Rsph9, Radial spoke head protein 9 homolog in Mus musculus

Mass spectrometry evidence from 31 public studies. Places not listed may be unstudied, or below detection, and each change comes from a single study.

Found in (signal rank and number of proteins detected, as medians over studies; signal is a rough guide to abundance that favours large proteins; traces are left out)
- sperm	no. 480 of 4600 (2 studies, 470 to 490)
- round spermatids	no. 1300 of 6100 (2 studies, 1100 to 1500)
- testis	no. 1500 of 4400 (7 studies, 650 to 2300)
- alveolar type 2 cells	no. 1500 of 3700 (1 study)
- brain endothelial cells	no. 2200 of 6400 (2 studies, 1400 to 2900)
- astrocytes	no. 2600 of 6800 (2 studies, 1900 to 3300)
- forebrain	no. 2900 of 7600 (1 study)
- lens fiber cells	no. 1600 of 2400 (1 study)
- lung	no. 3000 of 6500 (8 studies, middle half 2700 to 3400)
- hypothalamus	no. 3900 of 6000 (1 study)
- MIN6 cells	no. 5800 of 8300 (1 study)

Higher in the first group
- round spermatids vs late diplotene spermatocytes, in sorted male germ cells from mouse testis: 4.1x (n=3)
- zygotene vs leptotene spermatocytes, in sorted male germ cells from mouse testis: 2.4x (n=3)
- early diplotene vs late pachytene spermatocytes, in sorted male germ cells from mouse testis: 2.3x (n=3)

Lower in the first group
- Tmem232 knockout vs wild type, in sperm from the cauda epididymis of 8-week-old male mice: 2.4x (n=3)
- human aromatase overexpression (AROM+) vs wild type, in testis of 11-month-old male mice: 2x (n=3)
- Mov10l1 conditional knockout vs littermate control, in testes of adult mice: 3.3x (n=5)
- NHWD870 (4 mg/kg, 3 weeks) vs untreated, in testis of six-week-old male C57 mice: 1.5x (n=3)

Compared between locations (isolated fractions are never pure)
- lung vs liver, ZT7, in Mus musculus nuclear extract: quantified only in Lung ZT7 (n=3)
- lung vs liver, ZT10, in Mus musculus nuclear extract: quantified only in Lung ZT10 (n=3)